Escherichia coli Acetate kinase (ackA)

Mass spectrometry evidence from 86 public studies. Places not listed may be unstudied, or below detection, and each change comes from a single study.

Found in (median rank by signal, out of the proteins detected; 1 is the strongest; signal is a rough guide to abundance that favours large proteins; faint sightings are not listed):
- adhered cells [no. 47 of 1000 (1 study)]
- cultured cells (Escherichia coli with Escherichia virus T7) [no. 100 of 2700 (1 study)]
- cultured cells (Escherichia coli with Eggerthella lenta) [no. 75 of 1300 (1 study)]
- cultured cells (Escherichia coli with Escherichia phage hildybeyeler) [no. 130 of 2400 (1 study)]
- biofilm [no. 190 of 2100 (2 studies, 160 to 220)]
- cultured cells [no. 170 of 1600 (70 studies, middle half 95 to 260)]
- cultured cells (Escherichia coli with Piromyces finnis) [no. 170 of 1600 (1 study)]
- bdelloplasts (Escherichia coli with Bdellovibrio bacteriovorus) [no. 380 of 670 (1 study)]
- SNU-C5 cells (Homo sapiens with Escherichia coli) [no. 2900 of 9100 (1 study)]

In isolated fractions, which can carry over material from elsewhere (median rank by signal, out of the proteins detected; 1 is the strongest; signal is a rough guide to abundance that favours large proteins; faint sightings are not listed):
- cultured cells, 20S particles [no. 46 of 1100 (1 study)]
- cultured cells, 30S ribosomal particles [no. 59 of 1000 (1 study)]
- cultured cells, extracellular vesicles [no. 59 of 750 (1 study)]
- cultured cells, cell surface [no. 65 of 700 (1 study)]
- cultured cells, 40S particles [no. 96 of 1000 (1 study)]
- culture medium (Escherichia phage lambda with Escherichia coli) [no. 140 of 1500 (1 study)]
- cultured cells, 50S ribosomal particles [no. 120 of 860 (1 study)]
- cultured cells, insoluble fraction [no. 210 of 1900 (3 studies, 59 to 380)]
- cultured cells, inclusion bodies [no. 170 of 1100 (1 study)]
- cultured cells, membrane vesicles [no. 210 of 1500 (1 study)]
- cultured cells, membrane vesicles, gradient fraction 8 [no. 240 of 2000 (1 study)]
- cultured cells, Tris-soluble fraction [no. 160 of 830 (1 study)]
- cultured cells, membrane vesicles, gradient fraction 10 [no. 200 of 1100 (1 study)]
- cultured cells, membrane vesicles, gradient fraction 7 [no. 330 of 2000 (1 study)]
- cultured cells, membrane vesicles, gradient fraction 11 [no. 360 of 1900 (1 study)]
- cultured cells, membranes [no. 400 of 2000 (1 study)]
- cultured cells, soluble fraction [no. 490 of 2100 (1 study)]
- cultured cells, membrane vesicles, gradient fraction 6 [no. 520 of 2000 (1 study)]

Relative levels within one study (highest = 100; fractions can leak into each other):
- fractions of cultured cells: membrane vesicles, gradient fraction 8 100, membrane vesicles 96, membrane vesicles, gradient fraction 10 73, membrane vesicles, gradient fraction 7 71, down to membrane vesicles, gradient fraction 3 28
- fractions of cultured cells: Tris-soluble fraction 100, Tris/Triton X-100-soluble fraction 5

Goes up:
- editing-deficient IleRS vs wild-type IleRS, both with clpB deletion and valine added — Escherichia coli K-12 cells — 1.7× (n=4)
- editing-deficient IleRS vs wild-type IleRS, both with clpB deletion and norvaline added — Escherichia coli K-12 cells — 2.6× (n=4)
- valine added vs no addition, editing-deficient IleRS with clpB deletion — Escherichia coli K-12 cells — 1.7× (n=4)
- norvaline added vs no addition, editing-deficient IleRS with clpB deletion — Escherichia coli K-12 cells — 2.2× (n=4); this study has 2 more such comparisons
- fur deletion vs wild type, aerobic growth — Escherichia coli K-12 MG1655 cells grown in MOPS glucose minimal medium — 1.6× (n=3)
- 90 min outgrowth vs stationary phase (0 min) — Escherichia coli K-12 cells growing in LB — 2.1× (n=2)
- early stationary phase vs exponential phase — Escherichia coli K-12 DH5α cells grown in M9LB medium — 1.5× (n=3)
- hfq deletion vs wild type — Escherichia coli K-12 MG1655 cells grown in Gutnick minimal medium and nitrogen-starved for 24 h — 1.7× (n=3)
- nitroxoline-resistant mutant M7 vs wild type — Escherichia coli ATCC 25922 grown to early stationary phase in Mueller-Hinton broth — 1.6× (n=4)
- lon E240K suppressor vs rnpA49 parent, both at 40 C — Escherichia coli K-12 MG1655 cultures — 1.3× (n=2)
- glucose plus casamino acids vs glucose only, wild type — Escherichia coli BW25113 cells grown in M9 minimal medium — 2.3× (n=3)
- glucose plus casamino acids vs glucose only, argR deletion — Escherichia coli BW25113 cells grown in M9 minimal medium — 2.1× (n=3)
- glucose plus casamino acids vs glucose only, strain LY177 — Escherichia coli cells grown in M9 minimal medium — 1.9× (n=3)
- Resc4 expression vs natural metC expression — soluble fraction of E. coli delta metC cells grown in minimal medium to stationary phase — 1.6× (n=3)
- 0.05 mM IPTG vs no IPTG, phaB plasmid — engineered E. coli strain MX203 cultures — 1.7× (n=3)
- 0.5 mM IPTG vs no IPTG, phaB plasmid — engineered E. coli strain MX203 cultures — 2× (n=3)
- EPEC-0 infection (2 h) vs uninfected — human SNU-C5 colorectal cancer cells — 9.1× (n=2)
- EPEC-1 infection (2 h) vs uninfected — human SNU-C5 colorectal cancer cells — 42× (n=2)
- EPEC-2 infection (2 h) vs uninfected — human SNU-C5 colorectal cancer cells — 38× (n=2)
- EPEC-1 TirAA infection (2 h) vs uninfected — human SNU-C5 colorectal cancer cells — 57× (n=2)

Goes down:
- periplasmic hGH production (DsbA signal peptide) vs empty vector — Escherichia coli W3110 Δrha cells carrying a rhamnose-inducible expression vector, grown in LB — 1.7× (n=3)
- periplasmic hGH production (PhoA signal peptide) vs empty vector — Escherichia coli W3110 Δrha cells carrying a rhamnose-inducible expression vector, grown in LB — 1.9× (n=3)
- aerobic vs anaerobic growth, wild type — uropathogenic Escherichia coli CFT073 cells grown in MOPS glucose minimal medium — 2.4× (n=3)
- aerobic vs anaerobic growth, wild type — Escherichia coli K-12 MG1655 cells grown in MOPS glucose minimal medium — 4.9× (n=3)
- exponential phase vs lag phase — Escherichia coli K-12 DH5α cells grown in M9LB medium — 1.7× (n=3)
- exponential phase vs lag phase — OOPS interphase (protein-RNA adducts) from UV-cross-linked Escherichia coli K-12 DH5α cells grown in M9LB medium — 1.3× (n=3)
- sdsR deletion vs wild type — Escherichia coli K-12 MG1655 cells grown in Gutnick minimal medium and nitrogen-starved for 24 h — 1.3× (n=3)
- 2,2'-dipyridyl (iron chelation) vs no chelator, in tusA deletion — Escherichia coli BW25113 cells grown anaerobically in LB with nitrate — 1.6× (n=3)

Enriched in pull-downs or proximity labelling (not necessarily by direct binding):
- Ap3A photoaffinity probe vs control compound con-1 — streptavidin pull-downs from wild-type Escherichia coli cell lysate — 53× (n=3)
- Ap3A photoaffinity probe with UV vs without UV — streptavidin pull-downs from wild-type Escherichia coli cell lysate — 14× (n=3)
- Ap4A photoaffinity probe vs control compound con-1 — streptavidin pull-downs from wild-type Escherichia coli cell lysate — 310× (n=3)
- Ap4A photoaffinity probe with UV vs without UV — streptavidin pull-downs from wild-type Escherichia coli cell lysate — 110× (n=3)
- DXPS-ABP 1 adduct pull-down vs biotin control — pull-downs from Escherichia coli MG1655 lysate with immobilized DXPS-ABP 1 adducts — 2× (n=3, technical repeats)

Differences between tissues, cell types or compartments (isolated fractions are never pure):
- Tris/Triton X-100-soluble fraction vs Tris-soluble fraction — Escherichia coli K-12 MG1655 cells grown in LB to early stationary phase — 10× lower (n=3)